## 5566470 (Annexin), Aedes aegypti

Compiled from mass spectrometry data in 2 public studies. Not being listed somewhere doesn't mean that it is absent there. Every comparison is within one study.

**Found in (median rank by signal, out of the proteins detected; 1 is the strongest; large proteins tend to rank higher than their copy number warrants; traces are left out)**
Aag-2 cells (Aedes aegypti with Chikungunya virus) [#91 of 1300 (1 study)]
Aag-2 cells [#110 of 1400 (1 study)]
embryo (Aedes aegypti with Wolbachia pipientis) [#670 of 1000 (1 study)]
testis (Aedes aegypti with Wolbachia pipientis) [#1000 of 2400 (1 study)]